proC Pyrroline-5-carboxylate reductase, Mycobacterium tuberculosis

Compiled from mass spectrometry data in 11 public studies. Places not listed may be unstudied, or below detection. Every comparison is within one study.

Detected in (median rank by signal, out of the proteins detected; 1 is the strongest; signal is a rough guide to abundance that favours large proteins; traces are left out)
* cultured cells: no. 570 of 2100 (10 studies, middle half 470 to 720)

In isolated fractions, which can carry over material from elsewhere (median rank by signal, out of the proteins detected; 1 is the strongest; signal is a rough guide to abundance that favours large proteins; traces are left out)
* cultured cells, culture medium: no. 180 of 760 (2 studies, 150 to 200)

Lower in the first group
* culture filtrate of Mycobacterium tuberculosis clinical isolate S169 cultures; acid stress pH 4.5 vs pH 6.5: quantified only in pH 6.5 (n=3)